## COL11A1, Collagen alpha-1(XI) chain, Bos taurus [F1N0K0]

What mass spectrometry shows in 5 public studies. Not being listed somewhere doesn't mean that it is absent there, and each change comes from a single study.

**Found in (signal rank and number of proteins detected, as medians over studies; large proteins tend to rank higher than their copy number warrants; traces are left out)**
- milk (Bos mutus with Bos taurus)	#260 of 410 (1 study)
- milk	#260 of 410 (1 study)
- granulosa cells	#1700 of 4100 (1 study)
- MDBK cells	#2100 of 3100 (1 study)

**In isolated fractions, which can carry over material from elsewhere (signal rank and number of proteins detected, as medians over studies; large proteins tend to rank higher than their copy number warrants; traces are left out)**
- articular cartilage, culture medium	#5 of 470 (1 study)
- bone, guanidine HCl extract	#9 of 620 (1 study)
- bone, hydroxylamine extract of residue	#8 of 290 (1 study)
- bone, hydroxylamine extract	#11 of 410 (1 study)

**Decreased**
- TNFα/IL-6/sIL-6R cytokines vs untreated — culture medium of knee articular cartilage explants from 1-2-week-old calves — 4× (n=3)
- dexamethasone vs untreated — culture medium of knee articular cartilage explants from 1-2-week-old calves — 1.6× (n=3)